**cyk-4 CYtoKinesis defect, Caenorhabditis elegans**

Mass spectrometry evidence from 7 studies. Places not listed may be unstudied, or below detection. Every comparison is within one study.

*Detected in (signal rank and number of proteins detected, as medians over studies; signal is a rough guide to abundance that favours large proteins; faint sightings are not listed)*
  young adult: no. 1900 of 5400 (1 study)
  whole organism: no. 2200 of 4800 (2 studies, 1000 to 3400)

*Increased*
  day 6 vs day 0, wild type, in insoluble protein aggregates from Caenorhabditis elegans: 4.6× (n=3)
  adult day 12 vs adult day 2, both control RNAi, in whole adult Caenorhabditis elegans worms fed E. coli HT115: 2.4× (n=5)
  cisplatin (300 ug/ml, 6 h) vs untreated, in sek-1 mutants, in 1-day-old adult Caenorhabditis elegans sek-1 mutant worms: 1.3× (n=4)

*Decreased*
  daf-2(e1370) vs wild type, both at day 15 of adulthood, in whole adult C. elegans worms: quantified only in WT day 15 (n=4)

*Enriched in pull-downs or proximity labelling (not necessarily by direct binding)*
  UFD-3 TurboID pull-down vs no TurboID control, in streptavidin pull-downs from Caenorhabditis elegans worms: quantified only in UFD-3 TurboID (n=3)